**Chlamydomonas reinhardtii CHLRE_16g691552v5 – NADH:ubiquinone reductase (non-electrogenic)**

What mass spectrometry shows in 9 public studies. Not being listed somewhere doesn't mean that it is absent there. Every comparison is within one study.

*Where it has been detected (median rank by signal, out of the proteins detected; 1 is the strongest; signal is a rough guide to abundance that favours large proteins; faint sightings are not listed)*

cultured cells  rank 1600 of 4400 (6 studies, 750 to 2500)

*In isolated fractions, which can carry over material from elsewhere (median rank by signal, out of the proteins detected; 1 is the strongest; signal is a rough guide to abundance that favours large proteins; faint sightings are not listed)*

cultured cells, lipid droplets  rank 42 of 390 (1 study)
cultured cells, mitochondria  rank 74 of 600 (1 study)

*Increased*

Chlamydomonas reinhardtii CC-4349 cells grown photoautotrophically | very low CO2 (24 h) vs high CO2, in wild type | 2.5-fold (n=6)
Chlamydomonas reinhardtii CC-4349 cells grown photoautotrophically | very low CO2 (24 h) vs high CO2, in CP12 deletion mutant | 1.8-fold (n=6)